== Clostridioides difficile pheT (Phenylalanine--tRNA ligase beta subunit) ==

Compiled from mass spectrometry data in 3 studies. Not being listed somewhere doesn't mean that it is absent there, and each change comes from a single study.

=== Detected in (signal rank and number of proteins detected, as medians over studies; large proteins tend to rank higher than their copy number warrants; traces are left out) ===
cultured cells (Clostridioides difficile with Agathobacter rectalis)  rank 240 of 1700 (1 study)
cultured cells  rank 370 of 1600 (3 studies, 330 to 570)

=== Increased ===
co-culture with Agathobacter rectalis vs mono-culture [Clostridioides difficile 630 grown anaerobically in mGAM medium]: 2.8-fold (n=4)